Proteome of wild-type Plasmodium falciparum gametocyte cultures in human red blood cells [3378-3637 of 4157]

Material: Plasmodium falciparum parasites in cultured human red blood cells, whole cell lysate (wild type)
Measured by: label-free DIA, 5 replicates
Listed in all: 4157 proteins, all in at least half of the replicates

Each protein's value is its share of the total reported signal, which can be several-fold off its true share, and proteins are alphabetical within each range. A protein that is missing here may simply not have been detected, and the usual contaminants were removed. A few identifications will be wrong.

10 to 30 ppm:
CERLI2 Rhoptry surface protein CERLI2 [Q8I1X7]
IscA2 Iron-sulfur assembly protein IscA2 [O97297]
MAL13P1.147 Uncharacterized protein MAL13P1.147 [Q8IE51]
MCA2 Metacaspase-2 [Q8IL84]
METAP1b Methionine aminopeptidase 1b [Q8IJP2]
ORF101 ORF101 protein [Q25801]
ORF51 ORF51 protein [Q25800]
PF10_0343 S-antigen protein [Q03400]
PF3D7_0104600 RAP domain-containing protein [B9ZSI2]
PF3D7_0105100 CHCH domain-containing protein [Q8I290]
PF3D7_0106200 EF hand domain-containing protein, putative [B9ZSI4]
PF3D7_0109600 Cold-shock protein, putative [Q8I248]
PF3D7_0111700 Uncharacterized protein [Q8I229]
PF3D7_0112000 TatD-like deoxyribonuclease [Q8I226]
PF3D7_0112200 Multidrug resistance-associated protein 1 [Q9U0N4]
PF3D7_0113100 Surface-associated interspersed protein 1.1 (SURFIN 1.1) [Q9U0N0]
PF3D7_0113200 Uncharacterized protein [B9ZSJ1]
PF3D7_0114100 Pfmc-2TM Maurer's cleft two transmembrane protein [B9ZSJ3]
PF3D7_0201600 PHISTb domain-containing RESA-like protein 1 [O96121]
PF3D7_0202700 Octaprenyl pyrophosphate synthase [O96130]
PF3D7_0203600 Uncharacterized protein [O96137]
PF3D7_0204500 Aspartate aminotransferase [O96142]
PF3D7_0205700.1 RNA-binding protein, putative [A0A143ZWH6]
PF3D7_0206900.1 Merozoite surface protein 5 [C6S3B2]
PF3D7_0207700 Serine repeat antigen 4 [O96164]
PF3D7_0208500 Acyl carrier protein [Q7KWJ1]
PF3D7_0209400 Sugar phosphate phosphatase [C6S3B4]
PF3D7_0216900 Plasmodium RESA N-terminal domain-containing protein [O96248]
PF3D7_0301800 Plasmodium RESA N-terminal domain-containing protein [O97332]
PF3D7_0303800 IBR domain protein, putative [O97226]
PF3D7_0311200 Valine--tRNA ligase, putative [O77354]
PF3D7_0314600 CBF1-interacting co-repressor CIR N-terminal domain-containing protein [Q9Y011]
PF3D7_0317400 DNA replication complex GINS protein, putative [O77383]
PF3D7_0317500 Kinesin-5 [O77382]
PF3D7_0319200 CCR4 domain-containing protein 4, putative [O77366]
PF3D7_0320000 Protein phosphatase inhibitor 2 [C0H480]
PF3D7_0320600 Uncharacterized protein [Q9NFA1]
PF3D7_0321700 Uncharacterized protein [O97291]
PF3D7_0403800 Alpha/beta hydrolase, putative [Q8I1Z1]
PF3D7_0404700 Cathepsin J [Q8I1Y2]
PF3D7_0406000 Uncharacterized protein [Q8I1W8]
PF3D7_0406600 Uncharacterized protein [Q9U0M0]
PF3D7_0409200 DDB1- and CUL4-associated factor 13 [Q9U0J4]
PF3D7_0409300 Methyltransferase, putative [Q9U0J3]
PF3D7_0410000 Erythrocyte vesicle protein 1 [Q9U0I6]
PF3D7_0414600 Acylated pleckstrin-homology domain-containing protein, putative [Q8I1U2]
PF3D7_0416200 Uncharacterized protein [Q8I1S5]
PF3D7_0417700 Chorein N-terminal domain-containing protein [C0H4B2]
PF3D7_0422900 Methyltransferase, putative [Q8IFN7]
PF3D7_0423200 BSD-domain protein, putative [Q8IFN4]
PF3D7_0424700 Serine/threonine protein kinase, FIKK family [Q8IFL9]
PF3D7_0425100 Uncharacterized protein [Q8IFL4]
PF3D7_0506700 GTPase-activating protein, putative [Q8I435]
PF3D7_0508100 SET domain protein, putative [Q8I422]
PF3D7_0510800 WD repeat-containing protein, putative [C0H4D3]
PF3D7_0511300 MORN repeat protein, putative [Q8I3Z3]
PF3D7_0515200 Uncharacterized protein [Q8I3V6]
PF3D7_0517900 Zinc finger protein, putative [C0H4E5]
PF3D7_0520600 Bis(5'-nucleosyl)-tetraphosphatase [asymmetrical] [C0H4F3]
PF3D7_0520800 Uncharacterized protein [A0A5K1K8L5]
PF3D7_0521400 SUN domain-containing protein [Q8I3P8]
PF3D7_0524100 Uncharacterized protein [Q8I3M4]
PF3D7_0524900 tRNA 4-demethylwyosine synthase (AdoMet-dependent) [Q8I3L6]
PF3D7_0526400 Uncharacterized protein [Q8I3K1]
PF3D7_0531000 SURF1 domain-containing protein, putative [Q8I3F8]
PF3D7_0531300 Uncharacterized protein [Q8I3F5]
PF3D7_0602400 Elongation factor G [C6KSM4]
PF3D7_0604700 Glyoxalase I-like protein GILP [C6KSP5]
PF3D7_0607500 4-hydroxybenzoate polyprenyltransferase, putative [C6KSS3]
PF3D7_0614100 Uncharacterized protein [C0H4H5]
PF3D7_0615900 Protein phosphatase, putative [A0A5K1K895]
PF3D7_0616600 Homologous recombination OB-fold protein OB-fold domain-containing protein [C6KT07]
PF3D7_0619600 Uncharacterized protein [C6KT36]
PF3D7_0621400 Inner membrane complex protein 1j, putative [C6KT52]
PF3D7_0622400 Uncharacterized protein [C6KT61]
PF3D7_0624300 CPW-WPC family protein [C6KT79]
PF3D7_0704100 Basal complex transmembrane protein 2 [C0H4K4]
PF3D7_0704200 tRNA m5C-methyltransferase, putative [Q8IC28]
PF3D7_0707900 Ribosome biogenesis protein NSA2 homolog [Q8IC10]
PF3D7_0709400 Cg7 protein [Q8IBZ5]
PF3D7_0709600 Ribonucleases P/MRP protein subunit POP1, putative [C0H4M3]
PF3D7_0710900 50S ribosomal protein L1, mitochondrial, putative [Q8IBY1]
PF3D7_0713800 Negative elongation factor A, putative [Q8IBV9]
PF3D7_0714600 Uncharacterized protein [Q8IBV1]
PF3D7_0715700 Uncharacterized protein [Q8IBU3]
PF3D7_0716400 Transcription initiation factor IIA subunit 1, putative [A0A143ZY73]
PF3D7_0725100 Uncharacterized protein [Q8IBK0]
PF3D7_0728100 Anaphase-promoting complex subunit 1 [Q8IBH6]
PF3D7_0728500 EF-hand domain-containing protein [C0H4P8]
PF3D7_0728700 Alpha/beta hydrolase, putative [Q8IBH1]
PF3D7_0729300 60S ribosomal export protein NMD3 [Q8IBG6]
PF3D7_0729800 Dynein light chain, putative [Q8IBG2]
PF3D7_0803400 DNA repair and recombination protein RAD54, putative [Q8IAN4]
PF3D7_0804400 Methionine aminopeptidase 1c, putative [Q8IAP0]
PF3D7_0806400 N-acetylglucosaminyldiphosphodolichol N-acetylglucosaminyltransferase [Q8IAQ4]
PF3D7_0806700 Uncharacterized protein [A0A143ZVL6]
PF3D7_0808300 Ubiquitin regulatory protein, putative [Q8IAS1]
PF3D7_0810100 Apicoplast ribosomal protein L33, putative [C0H4T5]
PF3D7_0817300 Asparagine-rich antigen [Q8IB09]
PF3D7_0818400 rRNA-processing protein FCF1, putative [C0H4V7]
PF3D7_0821500 Ribosomal RNA small subunit methyltransferase NEP1, putative [Q8IB49]
PF3D7_0822000 Ribosomal protein L4, mitochondrial, putative [Q8IB54]
PF3D7_0825000 Uncharacterized protein [C0H4X7]
PF3D7_0827100 Translation initiation factor IF-2, putative [Q8IBA3]
PF3D7_0827800 SET domain protein, putative [Q8IBB0]
PF3D7_0828100 Uncharacterized protein [A0A5K1K8A0]
PF3D7_0830900 Plasmodium RESA N-terminal domain-containing protein [Q8IBD5]
PF3D7_0901700 Uncharacterized protein [C0H511]
PF3D7_0905700.1 Autophagy-related protein 3, putative [A0A143ZWA3]
PF3D7_0907100 Telomere length regulation protein conserved domain-containing protein [Q8I380]
PF3D7_0907900 Peptide deformylase [Q8I372]
PF3D7_0912800 tRNA (adenine(58)-N(1))-methyltransferase non-catalytic subunit TRM6 [Q8I324]
PF3D7_0915500 Uncharacterized protein [Q8I2Z7]
PF3D7_0915900 Uncharacterized protein [Q8I2Z3]
PF3D7_0921700 Uncharacterized protein [Q8I2T6]
PF3D7_0928300 Uncharacterized protein [C0H569]
PF3D7_0929300 Uncharacterized protein [Q8I2L7]
PF3D7_0930000 Procollagen lysine 5-dioxygenase, putative [Q8I2L2]
PF3D7_0930200 Leucine-rich repeat protein [C0H576]
PF3D7_0932600 Apicoplast ribosomal protein S6, putative [Q8I2J0]
PF3D7_0936100 Early transcribed membrane protein [Q8I2F9]
PF3D7_1001000 Plasmodium RESA N-terminal domain-containing protein [Q8IK27]
PF3D7_1001200 Acyl-CoA binding protein, isoform 2, ACBP2 [Q8IK24]
PF3D7_1002200 Tryptophan-rich antigen 3 [Q8IK14]
PF3D7_1003900 Dynein_attach_N domain-containing protein [Q8IJZ8]
PF3D7_1004900 Uncharacterized protein [Q8IJY8]
PF3D7_1006900 PPPDE peptidase, putative [Q8IJX2]
PF3D7_1008600 Zinc finger (CCCH type) protein, putative [Q8IJV8]
PF3D7_1009300 AMP-binding domain-containing protein [Q8IJV2]
PF3D7_1010000 Ribosomal protein L43, mitochondrial, putative [Q8IJU5]
PF3D7_1011700 UV excision repair protein RAD23 [Q8IJS8]
PF3D7_1012200 Rhoptry associated adhesin [Q8IJS3]
PF3D7_1016700 PRESAN domain-containing protein [Q8IJN1]
PF3D7_1024000 JAB1/MPN/MOV34 metalloenzyme domain-containing protein [Q8IJG5]
PF3D7_1024700 Uncharacterized protein [Q8IJF7]
PF3D7_1028200 RING zinc finger protein, putative [Q8IJC2]
PF3D7_1035100 Merozoite surface protein 6 [Q8IJ58]
PF3D7_1035500 Merozoite surface protein 6 [Q8IJ54]
PF3D7_1037200 Uncharacterized protein [A0A144A1X7]
PF3D7_1038500 Uncharacterized protein [Q8IJ26]
PF3D7_1039000 Serine/threonine protein kinase, FIKK family [Q8IJ21]
PF3D7_1106100 Apicoplast ribosomal protein S15, putative [Q8IIU2]
PF3D7_1109400 Essential nuclear protein 1, putative [Q8IIR2]
PF3D7_1110700 Actin-like protein, putative [A0A143ZXR3]
PF3D7_1112100 Protein kinase domain-containing protein [Q8IIP2]
PF3D7_1112600 ATPase, putative [Q8IIN7]
PF3D7_1113500 GTP-binding protein, putative [Q8IIM7]
PF3D7_1114600 Uncharacterized protein [Q8IIL6]
PF3D7_1116900 Uncharacterized protein [A0A144A0T9]
PF3D7_1117500 Tyrosine--tRNA ligase [Q8IIJ2]
PF3D7_1118400 Haloacid dehalogenase-like hydrolase, putative [Q8III4]
PF3D7_1125000 Uncharacterized protein [Q8IIB3]
PF3D7_1127300 tRNA (guanine-N(7)-)-methyltransferase [Q8II90]
PF3D7_1130000 Phosphoacetylglucosamine mutase, putative [Q8II63]
PF3D7_1132100 RNA-binding protein, putative [Q8II44]
PF3D7_1135500 RRM domain-containing protein [A0A143ZYI9]
PF3D7_1136200 Uncharacterized protein [Q8II02]
PF3D7_1141100 Uncharacterized protein [Q8IHV4]
PF3D7_1141400 Phosphatidylinositol N-acetylglucosaminyltransferase subunit H, putative [Q8IHV1]
PF3D7_1141700 OTU domain-containing protein, putative [Q8IHU8]
PF3D7_1143700 Uncharacterized protein [Q8IHS8]
PF3D7_1143900 ATP-dependent (S)-NAD(P)H-hydrate dehydratase [Q8IHS6]
PF3D7_1145300 Cysteine-rich PDZ-binding protein [C6S3G5]
PF3D7_1145500 ABC transporter B family member 3, putative [Q8IHR3]
PF3D7_1149600 DnaJ protein, putative [Q8IHM7]
PF3D7_1201800 Cytochrome c oxidase assembly protein COX19, putative [Q8I627]
PF3D7_1203500 Threonylcarbamoyl-AMP synthase, putative [Q8I610]
PF3D7_1203600 Holocytochrome c-type synthase [Q8I609]
PF3D7_1204900 Uncharacterized protein [Q8I5Z6]
PF3D7_1208600 Mitochondrial import inner membrane translocase subunit TIM10, putative [Q8I5W2]
PF3D7_1209000 Mago-binding protein, putative [Q8I5V8]
PF3D7_1210400 General transcription factor 3C polypeptide 5, putative [Q8I5U5]
PF3D7_1223300 DNA topoisomerase (ATP-hydrolyzing) [Q8I0X3]
PF3D7_1223500 Uncharacterized protein [A0A144A125]
PF3D7_1225900 Uncharacterized protein [Q8I5F8]
PF3D7_1226200 Uncharacterized protein [Q8I5F5]
PF3D7_1228100 Leucine-rich repeat protein [Q8I5D7]
PF3D7_1229100 Multidrug resistance-associated protein 2 [Q8I5C7]
PF3D7_1232900 Nucleotidyltransferase, putative [A0A144A2R0]
PF3D7_1233800 Uncharacterized protein [Q8I584]
PF3D7_1234700 Upregulated in late gametocytes ULG8 [Q8I575]
PF3D7_1237400 Hydrolase, putative [Q8I549]
PF3D7_1242500 Uncharacterized protein [Q8I504]
PF3D7_1246300 Clathrin adaptor domain-containing protein, putative [Q8I4W9]
PF3D7_1247100 Uncharacterized protein [Q8I4W1]
PF3D7_1247200 STEEP1 domain-containing protein [Q8I4W0]
PF3D7_1250500 AP complex subunit sigma [A0A144A372]
PF3D7_1252600 Esterase, putative [Q8I4R0]
PF3D7_1303600 Uncharacterized protein [Q8IES9]
PF3D7_1303900 Sld5 domain-containing protein [C0H597]
PF3D7_1305100 Protein AMR3 [Q8IER5]
PF3D7_1305200 AP2 domain transcription factor, putative [Q8IER4]
PF3D7_1305400 AAR2 protein, putative [Q8IER1]
PF3D7_1307100 U3 small nucleolar RNA-associated protein 6, putative [Q8IEP4]
PF3D7_1307900 Tripartite motif protein, putative [Q8IEN6]
PF3D7_1309800 Myb-like domain-containing protein [Q8IEL7]
PF3D7_1310100 Uncharacterized protein [Q8IEL4]
PF3D7_1310200 Uncharacterized protein [C0H5A9]
PF3D7_1312100 GYF domain-containing protein, putative [Q8IEK0]
PF3D7_1312300 Mitochondrial ribosomal protein S35, putative [Q8IEJ8]
PF3D7_1316100 Kinase [Q8IEF3]
PF3D7_1318500 Uncharacterized protein [C0H5C3]
PF3D7_1320700 Uncharacterized protein [Q8IEA7]
PF3D7_1322400 Uncharacterized protein [A0A5K1K934]
PF3D7_1323300 N-alpha-acetyltransferase 40 [Q8IE83]
PF3D7_1325300 Uncharacterized protein [C0H5D4]
PF3D7_1327900 Uncharacterized protein [A0A143ZX69]
PF3D7_1331500 CCAAT-box DNA binding protein subunit B [A0A5K1K8J9]
PF3D7_1332200 Uncharacterized protein [A0A5K1K8U2]
PF3D7_1335000 MSP7-like protein [Q8IDX9]
PF3D7_1337400 Zinc finger protein, putative [A0A5K1K8V2]
PF3D7_1340000 Secreted ookinete protein, putative [A0A5K1K8A9]
PF3D7_1347800 Leucine-rich repeat protein [A0A5K1K981]
PF3D7_1352900 Fam-f protein [Q8IDH1]
PF3D7_1356800 Serine/threonine protein kinase, putative [Q8IDD4]
PF3D7_1357600 Uncharacterized protein [C0H5I6]
PF3D7_1359100 Riboflavin kinase [Q8IDB3]
PF3D7_1359600 K Homology domain-containing protein [A0A5K1K8U0]
PF3D7_1363200 Bifunctional polynucleotide phosphatase/kinase [Q8ID74]
PF3D7_1364300 Pre-mRNA-splicing factor ATP-dependent RNA helicase PRP16 [A0A5K1K9B8]
PF3D7_1367200 CLAMP domain-containing protein, putative [C0H5L0]
PF3D7_1368300 Uncharacterized protein [C0H5L3]
PF3D7_1369100 Uncharacterized protein [A0A5K1K9B9]
PF3D7_1403000 Uncharacterized protein [Q8IM61]
PF3D7_1404000 DNA-directed RNA polymerase II subunit RPB4, putative [Q8IM54]
PF3D7_1407700 Uncharacterized protein [Q8IM17]
PF3D7_1408900 tRNA-dihydrouridine synthase [Q8IM07]
PF3D7_1409700 Uncharacterized protein [A0A144A3L0]
PF3D7_1411900 p1/s1 nuclease, putative [Q8ILX6]
PF3D7_1417000 Inner membrane complex protein 1l [Q8ILS6]
PF3D7_1418200 Uncharacterized protein [Q8ILR4]
PF3D7_1419500 Uncharacterized protein [Q8ILQ5]
PF3D7_1421300 Uncharacterized protein [Q8ILN7]
PF3D7_1422900 14-3-3 protein, putative [Q8ILM3]
PF3D7_1427100 Lipase, putative [Q8ILJ3]
PF3D7_1427200 Selenoprotein [Q8ILJ2]
PF3D7_1429100 Apicoplast ribosomal protein L15, putative [Q8ILH3]
PF3D7_1429900 ADP-dependent DNA helicase RecQ [Q8ILG5]
PF3D7_1431000 Mitochondrial ribosomal protein L17-2, putative [Q8ILF5]
PF3D7_1431900 Inner membrane complex suture component, putative [Q8ILE6]
PF3D7_1434400 Uncharacterized protein [Q8ILC0]
PF3D7_1436800 ATP-dependent Clp protease proteolytic subunit [Q8IL98]
PF3D7_1439700 Leucine carboxyl methyltransferase 1 [Q8IL72]
PF3D7_1441600 Maspardin [Q8IL54]
PF3D7_1442700 Uncharacterized protein [Q8IL44]
PF3D7_1445300 Mitochondrial ribosomal protein S29, putative [Q8IL20]
PF3D7_1445500 Nuclear nucleic acid-binding protein C1D [Q8IL18]
PF3D7_1449300.1 Transcription factor IIIb subunit, putative [A0A144A465]
PF3D7_1451300 E3 SUMO-protein ligase NSE2, putative [Q8IKW3]
PF3D7_1451700 Calcineurin subunit B [Q8IKV9]
PF3D7_1468000 Uncharacterized protein [Q8IKF7]
PF3D7_1470100 Uncharacterized protein [Q8IKD7]
PF3D7_1470800 Chloroquine resistance marker protein [Q8IKD0]
PF3D7_1471300 RAP protein, putative [Q8IKC6]
PF3D7_1472700 DNA-directed RNA polymerase, alpha subunit, putative [Q8IKB1]
PF3D7_1476600 Uncharacterized protein [Q8IK70]
PF3D7_1476700 Lysophospholipase, putative [Q8IK69]
PF3D7_1477600 Surface-associated interspersed protein 14.1 (SURFIN 14.1) [A0A144A325]
PSH2 ATP-dependent DNA/RNA helicase PSH2 [A0A144A0Z6]
RH2a Reticulocyte-binding protein homolog 2a [Q8IDX6]